== Hprt1, Hypoxanthine-guanine phosphoribosyltransferase in Rattus norvegicus ==

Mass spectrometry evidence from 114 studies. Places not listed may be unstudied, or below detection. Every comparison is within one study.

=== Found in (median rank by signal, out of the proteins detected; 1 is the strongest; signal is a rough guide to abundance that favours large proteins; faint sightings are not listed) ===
• left atrium: no. 150 of 5600 (1 study)
• Sertoli cells: no. 180 of 4400 (1 study)
• right atrium: no. 210 of 5700 (1 study)
• left ventricle: no. 210 of 5400 (1 study)
• PC12 cells: no. 190 of 3600 (3 studies, 120 to 350)
• cultured neuronal cells: no. 280 of 6300 (1 study)
• frontal cortex: no. 270 of 5800 (2 studies, 210 to 330)
• right ventricle: no. 220 of 3200 (2 studies, 210 to 230)
• retina: no. 94 of 520 (2 studies, 87 to 100)
• testis: no. 250 of 3000 (4 studies, 200 to 260)
• medial amygdala: no. 320 of 4500 (1 study)
• heart left ventricle: no. 270 of 3000 (6 studies, 150 to 320)
• spleen: no. 260 of 2600 (1 study)
• INS-1E cells: no. 430 of 6300 (2 studies, 350 to 520)
• spermatocytes: no. 370 of 4300 (1 study)
• heart: no. 260 of 2100 (14 studies, middle half 250 to 340)
• brain: no. 340 of 3200 (9 studies, middle half 290 to 380)
• heart ventricle: no. 280 of 2100 (1 study)
• NR8383 cells: no. 390 of 3700 (2 studies, 350 to 430)
• prostate: no. 400 of 3900 (1 study)
• cerebral cortex: no. 400 of 3900 (1 study)
• nucleus accumbens: no. 500 of 5900 (2 studies, 390 to 620)
• ovary: no. 330 of 2400 (1 study)
• lateral septum: no. 430 of 3800 (1 study)
• neurointermediate lobe of pituitary: no. 610 of 7400 (2 studies, 400 to 820)
• cardiomyocytes: no. 420 of 3500 (4 studies, 310 to 540)
• spinal cord: no. 560 of 5500 (4 studies, 340 to 1100)
• hippocampus: no. 500 of 4400 (9 studies, middle half 480 to 610)
• lung: no. 560 of 5100 (3 studies, 510 to 640)
• astrocytes: no. 370 of 2200 (2 studies, 200 to 540)
• cerebellum molecular layer: no. 560 of 5100 (1 study)
• thymus: no. 510 of 3800 (1 study)
• liver: no. 480 of 3300 (13 studies, middle half 390 to 590)
• neocortex: no. 490 of 3300 (1 study)
• NR8383 macrophages: no. 310 of 1300 (1 study)
• spermatids: no. 570 of 4200 (1 study)
• cochlea: no. 400 of 2000 (1 study)
• glomerulus: no. 700 of 6200 (1 study)
• kidney: no. 630 of 4000 (6 studies, 350 to 880)
• cardiac fibroblasts: no. 530 of 2800 (1 study)
• cerebellar white matter: no. 710 of 4900 (1 study)
• bronchoalveolar lavage fluid: no. 220 of 470 (1 study)
• skeletal muscle: no. 540 of 2600 (2 studies, 480 to 600)
• primary hepatocytes: no. 500 of 2200 (1 study)
• saliva: no. 210 of 360 (1 study)
• INS-1 832/13 cells: no. 650 of 3200 (1 study)
• kidney tubules: no. 880 of 5900 (1 study)
• RCS cells: no. 700 of 3400 (1 study)
• cortical neurons: no. 700 of 3300 (2 studies, 530 to 860)
• spinal dorsal horn: no. 530 of 1700 (1 study)
• C6 cells: no. 420 of 1100 (2 studies, 200 to 640)
• trigeminal ganglion: no. 910 of 4800 (1 study)
• medial prefrontal cortex: no. 890 of 4500 (1 study)
• primitive heart tube: no. 1100 of 7100 (1 study)
• bone marrow mesenchymal stromal cells: no. 1200 of 7300 (1 study)
• INS-1 cells: no. 1100 of 5000 (1 study)
• cardiomyocyte-neuron co-culture: no. 770 of 2500 (1 study)
• heart primordium: no. 1400 of 7200 (1 study)
• colon: no. 690 of 1800 (1 study)
• submandibular gland: no. 1200 of 4700 (1 study)
• muscle: no. 680 of 1400 (1 study)
• visual cortex: no. 800 of 1900 (1 study)
• urine: no. 840 of 1900 (1 study)
• ependymal cells: no. 710 of 1100 (1 study)
• atrial cardiomyocytes: no. 1500 of 4400 (1 study)
• R28 cells: no. 2200 of 4200 (1 study)

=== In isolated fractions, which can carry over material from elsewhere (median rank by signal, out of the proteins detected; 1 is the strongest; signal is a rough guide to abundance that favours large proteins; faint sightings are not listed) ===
• INS-1E cells, cytoplasm: no. 130 of 6800 (1 study)
• cultured neuronal cells, culture medium: no. 180 of 2900 (1 study)
• PC12 cells, culture medium: no. 200 of 1600 (2 studies, 200 to 210)
• prefrontal cortex, cytosol: no. 190 of 1200 (2 studies)
• frontal cortex, synaptosomes: no. 570 of 6700 (1 study)
• NR8383 cells, culture medium: no. 210 of 780 (1 study)
• prefrontal cortex, synaptosol: no. 220 of 850 (1 study)
• cultured neurons, membranes: no. 520 of 2300 (1 study)
• prefrontal cortex, synaptosomes: no. 510 of 1800 (1 study)
• right ventricle, mitochondria: no. 690 of 2500 (1 study)
• liver, microsomes: no. 1200 of 5400 (1 study)
• L6 myoblasts, membranes: no. 1800 of 6200 (1 study)

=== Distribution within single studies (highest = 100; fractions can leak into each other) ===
• heart 100, liver 51, testis 49, spleen 46, down to lung 22
• testis 100, kidney 47, lung 46, skeletal muscle 46
• fractions of INS-1E cells: cytoplasm 100, whole 30, membranes 1, nucleus 1

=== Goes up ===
• supravalvar aortic stenosis vs sham control, both sedentary, in left ventricle myocardium of adult Wistar rats: 2-fold (n=10)
• 7-day myotubes vs undifferentiated myoblasts, in membrane-enriched fraction of rat L6 myoblast cell line differentiated into myotubes: 1.4-fold (n=3)

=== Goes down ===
• Tbx18 transduction vs GFP transduction, in neonatal rat ventricular myocytes in culture: 1.4-fold (n=5)

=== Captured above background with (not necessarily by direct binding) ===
• AKAP2 immunoprecipitation vs control IgG, in anti-AKAP2 immunoprecipitations from primary rat cardiac fibroblasts: 11-fold (n=3)

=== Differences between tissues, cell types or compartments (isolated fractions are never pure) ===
• cytoplasm vs total lysate, in Rattus norvegicus INS-1E cells: 2.4-fold higher (n=3)
• membrane fraction vs total lysate, in Rattus norvegicus INS-1E cells: 47-fold lower (n=3)
• nucleus vs total lysate, in Rattus norvegicus INS-1E cells: 47-fold lower (n=3)
• skeletal muscle vs liver, both fresh frozen, in Rattus norvegicus: 2.4-fold lower (n=4)
• skeletal muscle vs heart, in Rattus norvegicus: 3.4-fold lower (n=8, technical repeats)
• testis vs kidney, in Rattus norvegicus: 2.2-fold higher (n=4)